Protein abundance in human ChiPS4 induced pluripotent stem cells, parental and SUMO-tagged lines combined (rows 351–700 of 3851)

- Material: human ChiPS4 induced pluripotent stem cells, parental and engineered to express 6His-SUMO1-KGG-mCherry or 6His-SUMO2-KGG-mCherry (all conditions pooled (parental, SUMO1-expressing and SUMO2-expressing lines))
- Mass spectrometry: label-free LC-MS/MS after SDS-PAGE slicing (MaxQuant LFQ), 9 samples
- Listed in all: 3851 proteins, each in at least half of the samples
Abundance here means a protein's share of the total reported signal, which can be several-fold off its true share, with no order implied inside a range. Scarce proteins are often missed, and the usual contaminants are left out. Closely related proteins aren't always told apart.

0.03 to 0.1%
Gene,Name
ABRACL,Costars family protein ABRACL
ADH5,Alcohol dehydrogenase class-3
AKR1A1,Aldo-keto reductase family 1 member A1
ALDOC,Fructose-bisphosphate aldolase C
ANP32A,Acidic leucine-rich nuclear phosphoprotein 32 family member A
APRT,Adenine phosphoribosyltransferase
ARPC2,Actin-related protein 2/3 complex subunit 2
ARPC4,Actin-related protein 2/3 complex subunit 4
ASNS,Asparagine synthetase [glutamine-hydrolyzing]
ATP1A1,Sodium/potassium-transporting ATPase subunit alpha-1
ATP5F1C,"ATP synthase F(1) complex subunit gamma, mitochondrial"
ATP5MF,"ATP synthase F(0) complex subunit f, mitochondrial"
ATP5MG,"ATP synthase F(0) complex subunit g, mitochondrial"
ATP5PB,"ATP synthase peripheral stalk subunit b, mitochondrial"
BAX,Apoptosis regulator BAX
BSG,Basigin
BTF3L4,Transcription factor BTF3 homolog 4
C1QBP,"Complement component 1 Q subcomponent-binding protein, mitochondrial"
CACC_6His_SUMO2T90K_mCherry,
CALM2,Calmodulin
CANX,Calnexin
CAP1,Adenylyl cyclase-associated protein 1
CAPZA1,F-actin-capping protein subunit alpha-1
CAPZB,F-actin-capping protein subunit beta
CARHSP1,Calcium-regulated heat-stable protein 1
CBS,Cystathionine beta-synthase
CBX3,Chromobox protein homolog 3
CDC42,Cell division control protein 42 homolog
CLDN6,Claudin-6
CNDP2,Cytosolic non-specific dipeptidase
CNN3,Calponin-3
COPA,Coatomer subunit alpha
COPZ1,Coatomer subunit zeta-1
COX4I1,"Cytochrome c oxidase subunit 4 isoform 1, mitochondrial"
COX5A,"Cytochrome c oxidase subunit 5A, mitochondrial"
CRABP2,Cellular retinoic acid-binding protein 2
CRYZ,Quinone oxidoreductase
CSTB,Cystatin-B
CTNNA1,Catenin alpha-1
DARS1,"Aspartate--tRNA ligase, cytoplasmic"
DBN1,Drebrin
DDB1,DNA damage-binding protein 1
DDX1,ATP-dependent RNA helicase DDX1
DDX17,Probable ATP-dependent RNA helicase DDX17
DHX15,ATP-dependent RNA helicase DHX15
ECPAS,Proteasome adapter and scaffold protein ECM29
EEF1E1,Eukaryotic translation elongation factor 1 epsilon-1
EFTUD2,116 kDa U5 small nuclear ribonucleoprotein component
EIF1,Eukaryotic translation initiation factor 1
EIF1AX/EIF1AY,"Eukaryotic translation initiation factor 1A, X-chromosomal"
EIF2S3/EIF2S3B,Eukaryotic translation initiation factor 2 subunit 3
EIF3B,Eukaryotic translation initiation factor 3 subunit B
EIF3C,Eukaryotic translation initiation factor 3 subunit C
EIF3I,Eukaryotic translation initiation factor 3 subunit I
EIF3L,Eukaryotic translation initiation factor 3 subunit L
EIF4A3,Eukaryotic initiation factor 4A-III
EIF4B,Eukaryotic translation initiation factor 4B
EIF6,Eukaryotic translation initiation factor 6
ELAVL1,ELAV-like protein 1
ERH,Enhancer of rudimentary homolog
ETFA,"Electron transfer flavoprotein subunit alpha, mitochondrial"
FAU,Ubiquitin-like FUBI-ribosomal protein eS30 fusion protein
FBL,rRNA 2'-O-methyltransferase fibrillarin
FKBP3,Peptidyl-prolyl cis-trans isomerase FKBP3
FUBP1,Far upstream element-binding protein 1
G3BP1,Ras GTPase-activating protein-binding protein 1
GOT2,"Aspartate aminotransferase, mitochondrial"
GTF2I,General transcription factor II-I
HDLBP,Vigilin
HMGB3,High mobility group protein B3
HNRNPDL,Heterogeneous nuclear ribonucleoprotein D-like
HSD17B10,3-hydroxyacyl-CoA dehydrogenase type-2
HSD17B4,Peroxisomal multifunctional enzyme type 2
HSPA1A,Heat shock 70 kDa protein 1A
HSPH1,Heat shock protein 105 kDa
IARS1,"Isoleucine--tRNA ligase, cytoplasmic"
IGF2BP3,Insulin-like growth factor 2 mRNA-binding protein 3
IMMT,MICOS complex subunit MIC60
IPO7,Importin-7
KRT19,"Keratin, type I cytoskeletal 19"
LASP1,LIM and SH3 domain protein 1
LMNA,Prelamin-A/C
LRRC59,Leucine-rich repeat-containing protein 59
LSM2,U6 snRNA-associated Sm-like protein LSm2
LTA4H,Leukotriene A-4 hydrolase
MACF1,"Microtubule-actin cross-linking factor 1, isoforms 1/2/3/4/5"
MAGOHB,Protein mago nashi homolog 2
MARS1,"Methionine--tRNA ligase, cytoplasmic"
MCM2,DNA replication licensing factor MCM2
MCM4,DNA replication licensing factor MCM4
MCM5,DNA replication licensing factor MCM5
MCM6,DNA replication licensing factor MCM6
MDN1,Midasin
MIF,Macrophage migration inhibitory factor
MSH2,DNA mismatch repair protein Msh2
MSH6,DNA mismatch repair protein Msh6
MSN,Moesin
MT-CO2,Cytochrome c oxidase subunit 2
MTAP,S-methyl-5'-thioadenosine phosphorylase
MYL12A/MYL12B,Myosin regulatory light chain 12A
NARS1,"Asparagine--tRNA ligase, cytoplasmic"
NOLC1,Nucleolar and coiled-body phosphoprotein 1
NPEPPS,Puromycin-sensitive aminopeptidase
NPM3,Nucleoplasmin-3
NUDC,Nuclear migration protein nudC
OAT,"Ornithine aminotransferase, mitochondrial"
PA2G4,Proliferation-associated protein 2G4
PAFAH1B2,Platelet-activating factor acetylhydrolase IB subunit alpha2
PCBP1,Poly(rC)-binding protein 1
PDHB,"Pyruvate dehydrogenase E1 component subunit beta, mitochondrial"
PFAS,Phosphoribosylformylglycinamidine synthase
PFKP,"ATP-dependent 6-phosphofructokinase, platelet type"
PLS3,Plastin-3
PODXL,Podocalyxin
PPA1,Inorganic pyrophosphatase
PPP1CA,Serine/threonine-protein phosphatase PP1-alpha catalytic subunit
PRPS1/PRPS1L1,Ribose-phosphate pyrophosphokinase 1
PSMA3,Proteasome subunit alpha type-3
PSMA4,Proteasome subunit alpha type-4
PSMA6,Proteasome subunit alpha type-6
PSMB1,Proteasome subunit beta type-1
PSMB3,Proteasome subunit beta type-3
PSMB4,Proteasome subunit beta type-4
PSMB6,Proteasome subunit beta type-6
PSMC2,26S proteasome regulatory subunit 7
PSMC4,26S proteasome regulatory subunit 6B
PSMC5,26S proteasome regulatory subunit 8
PSMC6,26S proteasome regulatory subunit 10B
PSMD1,26S proteasome non-ATPase regulatory subunit 1
PSMD11,26S proteasome non-ATPase regulatory subunit 11
PSMD14,26S proteasome non-ATPase regulatory subunit 14
PSMD2,26S proteasome non-ATPase regulatory subunit 2
PSMD3,26S proteasome non-ATPase regulatory subunit 3
PSMD8,26S proteasome non-ATPase regulatory subunit 8
PSME2,Proteasome activator complex subunit 2
PSME3,Proteasome activator complex subunit 3
RAB6A,Ras-related protein Rab-6A
RALY,RNA-binding protein Raly
RANBP2,E3 SUMO-protein ligase RanBP2
RARS1,"Arginine--tRNA ligase, cytoplasmic"
RCC2,Protein RCC2
RPL24,Large ribosomal subunit protein eL24
RPL30,Large ribosomal subunit protein eL30
RPL32,Large ribosomal subunit protein eL32
RPL34,Large ribosomal subunit protein eL34
RPN2,Dolichyl-diphosphooligosaccharide--protein glycosyltransferase subunit 2
RPS27,Small ribosomal subunit protein eS27
RPS28,Small ribosomal subunit protein eS28
RSU1,Ras suppressor protein 1
RTRAF,"RNA transcription, translation and transport factor protein"
RUVBL1,RuvB-like 1
RUVBL2,RuvB-like 2
SAR1A,Small COPII coat GTPase SAR1A
SARNP,SAP domain-containing ribonucleoprotein
SEPTIN2,Septin-2
SERPINB9,Serpin B9
SF3B3,Splicing factor 3B subunit 3
SLC25A6,ADP/ATP translocase 3
SLC7A5,Large neutral amino acids transporter small subunit 1
SLIRP,"SRA stem-loop-interacting RNA-binding protein, mitochondrial"
SNRPA,U1 small nuclear ribonucleoprotein A
SNRPB/SNRPN,Small nuclear ribonucleoprotein-associated proteins B and B'
SRSF10,Serine/arginine-rich splicing factor 10
SRSF2,Serine/arginine-rich splicing factor 2
SSR4,Translocon-associated protein subunit delta
ST13/ST13P5/ST13P4,Hsc70-interacting protein
STMN1,Stathmin
SUPT16H,FACT complex subunit SPT16
TBCA,Tubulin-specific chaperone A
TMED10,Transmembrane emp24 domain-containing protein 10
TOMM22,Mitochondrial import receptor subunit TOM22 homolog
TPD52L2,Tumor protein D54
TPR,Nucleoprotein TPR
TRAP1,"Heat shock protein 75 kDa, mitochondrial"
TUBB3,Tubulin beta-3 chain
TXN,Thioredoxin
TXNL1,Thioredoxin-like protein 1
UBE2K,Ubiquitin-conjugating enzyme E2 K
UBR4,E3 ubiquitin-protein ligase UBR4
VARS1,Valine--tRNA ligase
VAT1,Synaptic vesicle membrane protein VAT-1 homolog
WARS1,"Tryptophan--tRNA ligase, cytoplasmic"
WDR1,WD repeat-containing protein 1
XPO1,Exportin-1
YARS1,"Tyrosine--tRNA ligase, cytoplasmic"

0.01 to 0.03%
Symbol,Description
ABCE1,ATP-binding cassette sub-family E member 1
ACOT13,Acyl-coenzyme A thioesterase 13
ACOT7,Cytosolic acyl coenzyme A thioester hydrolase
ADSL,Adenylosuccinate lyase
ADSS2,Adenylosuccinate synthetase isozyme 2
AK2,"Adenylate kinase 2, mitochondrial"
AK4,"Adenylate kinase 4, mitochondrial"
AKAP12,A-kinase anchor protein 12
ALDH7A1,Alpha-aminoadipic semialdehyde dehydrogenase
ALYREF,THO complex subunit 4
AP2B1,AP-2 complex subunit beta
API5,Apoptosis inhibitor 5
ARPC3,Actin-related protein 2/3 complex subunit 3
ATP1B3,Sodium/potassium-transporting ATPase subunit beta-3
ATP2A2,Sarcoplasmic/endoplasmic reticulum calcium ATPase 2
ATXN2L,Ataxin-2-like protein
BANF1,Barrier-to-autointegration factor
CAPRIN1,Caprin-1
CAPZA2,F-actin-capping protein subunit alpha-2
CCAR2,Cell cycle and apoptosis regulator protein 2
CKAP4,Cytoskeleton-associated protein 4
CKAP5,Cytoskeleton-associated protein 5
CLU,Clusterin
CNPY2,Protein canopy homolog 2
COA7,Cytochrome c oxidase assembly factor 7
COPB1,Coatomer subunit beta
CS,"Citrate synthase, mitochondrial"
CSDE1,Cold shock domain-containing protein E1
CSNK2A1,Casein kinase II subunit alpha
CTNNB1,Catenin beta-1
CTSC,Dipeptidyl peptidase 1
CTTN,Src substrate cortactin
CYP2S1,Cytochrome P450 2S1
DAD1,Dolichyl-diphosphooligosaccharide--protein glycosyltransferase subunit DAD1
DDOST,Dolichyl-diphosphooligosaccharide--protein glycosyltransferase 48 kDa subunit
DDT/DDTL,D-dopachrome decarboxylase
DDX6,Probable ATP-dependent RNA helicase DDX6
DNAJC8,DnaJ homolog subfamily C member 8
EDF1,Endothelial differentiation-related factor 1
EIF3E,Eukaryotic translation initiation factor 3 subunit E
EIF3F,Eukaryotic translation initiation factor 3 subunit F
EIF3G,Eukaryotic translation initiation factor 3 subunit G
EIF3M,Eukaryotic translation initiation factor 3 subunit M
EPPK1,Epiplakin
ESYT1,Extended synaptotagmin-1
FERMT2,Fermitin family homolog 2
GFPT1,Glutamine--fructose-6-phosphate aminotransferase [isomerizing] 1
GLRX3,Glutaredoxin-3
GMFB,Glia maturation factor beta
GMPS,GMP synthase [glutamine-hydrolyzing]
GNB2/GNB4,Guanine nucleotide-binding protein G(I)/G(S)/G(T) subunit beta-2
GOT1,"Aspartate aminotransferase, cytoplasmic"
GRB2,Growth factor receptor-bound protein 2
H1-1,Histone H1.1
H1-2,Histone H1.2
HINT1,Adenosine 5'-monophosphoramidase HINT1
HMGB2,High mobility group protein B2
HNRNPR,Heterogeneous nuclear ribonucleoprotein R
HSD17B12,Very-long-chain 3-oxoacyl-CoA reductase
HUWE1,E3 ubiquitin-protein ligase HUWE1
ISYNA1,Inositol-3-phosphate synthase 1
KARS1,Lysine--tRNA ligase
KHDRBS1,"KH domain-containing, RNA-binding, signal transduction-associated protein 1"
LAMB1,Laminin subunit beta-1
LAMC1,Laminin subunit gamma-1
LMNB2,Lamin-B2
LRRC47,Leucine-rich repeat-containing protein 47
MARCKSL1,MARCKS-related protein
MAT2A,S-adenosylmethionine synthase isoform type-2
MGST3,"Glutathione S-transferase 3, mitochondrial"
MKI67,Proliferation marker protein Ki-67
MPST,3-mercaptopyruvate sulfurtransferase
MYBBP1A,Myb-binding protein 1A
NDUFS3,"NADH dehydrogenase [ubiquinone] iron-sulfur protein 3, mitochondrial"
NIFK,MKI67 FHA domain-interacting nucleolar phosphoprotein
NOP56,Nucleolar protein 56
NSUN2,RNA cytosine C(5)-methyltransferase NSUN2
NUDT5,ADP-sugar pyrophosphatase
NUP93,Nuclear pore complex protein Nup93
OLA1,Obg-like ATPase 1
OTUB1,Ubiquitin thioesterase OTUB1
PAFAH1B3,Platelet-activating factor acetylhydrolase IB subunit alpha1
PCMT1,Protein-L-isoaspartate(D-aspartate) O-methyltransferase
PDCD11,Protein RRP5 homolog
PDCD6IP,Programmed cell death 6-interacting protein
PDXK,Pyridoxal kinase
PGAM5,"Serine/threonine-protein phosphatase PGAM5, mitochondrial"
PGLS,6-phosphogluconolactonase
PGRMC1,Membrane-associated progesterone receptor component 1
PPP1CC,Serine/threonine-protein phosphatase PP1-gamma catalytic subunit
PPP2CA/PPP2CB,Serine/threonine-protein phosphatase 2A catalytic subunit alpha isoform
PRDX4,Peroxiredoxin-4
PRKCSH,Glucosidase 2 subunit beta
PRMT1,Protein arginine N-methyltransferase 1
PRPF19,Pre-mRNA-processing factor 19
PRRC2C,Protein PRRC2C
PSIP1,PC4 and SFRS1-interacting protein
PSMB7,Proteasome subunit beta type-7
PSMC1,26S proteasome regulatory subunit 4
PSMC3,26S proteasome regulatory subunit 6A
PSMD12,26S proteasome non-ATPase regulatory subunit 12
PSMD6,26S proteasome non-ATPase regulatory subunit 6
PSMD7,26S proteasome non-ATPase regulatory subunit 7
PSME1,Proteasome activator complex subunit 1
QARS1,Glutamine--tRNA ligase
RAB10,Ras-related protein Rab-10
RAB13,Ras-related protein Rab-13
RAB2A,Ras-related protein Rab-2A
RAB5A,Ras-related protein Rab-5A
RAC1,Ras-related C3 botulinum toxin substrate 1
RANGAP1,Ran GTPase-activating protein 1
RAP1B/RAP1A,Ras-related protein Rap-1b
RBBP4,Histone-binding protein RBBP4
RBM14,RNA-binding protein 14
RBM8A,RNA-binding protein 8A
RBPMS,RNA-binding protein with multiple splicing
RPA1,Replication protein A 70 kDa DNA-binding subunit
RPA3,Replication protein A 14 kDa subunit
RPL18A,Large ribosomal subunit protein eL20
RPS29,Small ribosomal subunit protein uS14
RSL1D1,Ribosomal L1 domain-containing protein 1
RTCB,RNA-splicing ligase RtcB homolog
RTN4,Reticulon-4
SARS1,"Serine--tRNA ligase, cytoplasmic"
SEC11A,Signal peptidase complex catalytic subunit SEC11A
SEPTIN7,Septin-7
SEPTIN9,Septin-9
SF3A1,Splicing factor 3A subunit 1
SF3B2,Splicing factor 3B subunit 2
SKP1,S-phase kinase-associated protein 1
SLC1A5,Neutral amino acid transporter B(0)
SLC25A11,Mitochondrial 2-oxoglutarate/malate carrier protein
SLC25A13,"Electrogenic aspartate/glutamate antiporter SLC25A13, mitochondrial"
SMARCA5,SWI/SNF-related matrix-associated actin-dependent regulator of chromatin subfamily A member 5
SMC3,Structural maintenance of chromosomes protein 3
SNRPF,Small nuclear ribonucleoprotein F
SRRM2,Serine/arginine repetitive matrix protein 2
SRSF9,Serine/arginine-rich splicing factor 9
SSRP1,FACT complex subunit SSRP1
STRAP,Serine-threonine kinase receptor-associated protein
TARDBP,TAR DNA-binding protein 43
TBCB,Tubulin-folding cofactor B
TCEA1,Transcription elongation factor A protein 1
TFRC,Transferrin receptor protein 1
THRAP3,Thyroid hormone receptor-associated protein 3
TJP1,Tight junction protein 1
TMPO,"Lamina-associated polypeptide 2, isoform alpha"
TMX1,Thioredoxin-related transmembrane protein 1
TPP2,Tripeptidyl-peptidase 2
TPT1,Translationally-controlled tumor protein
TRIM71,E3 ubiquitin-protein ligase TRIM71
TSN,Translin
TUBB6,Tubulin beta-6 chain
TXNDC17,Thioredoxin domain-containing protein 17
TXNDC5,Thioredoxin domain-containing protein 5
U2AF1,Splicing factor U2AF 35 kDa subunit
UBE2D3,Ubiquitin-conjugating enzyme E2 D3
UBE2G1,Ubiquitin-conjugating enzyme E2 G1
UBE2I,SUMO-conjugating enzyme UBC9
UBE2V2,Ubiquitin-conjugating enzyme E2 variant 2
UPF1,Regulator of nonsense transcripts 1
USO1,General vesicular transport factor p115
USP5,Ubiquitin carboxyl-terminal hydrolase 5
USP9X,Ubiquitin carboxyl-terminal hydrolase 9X
VTA1,Vacuolar protein sorting-associated protein VTA1 homolog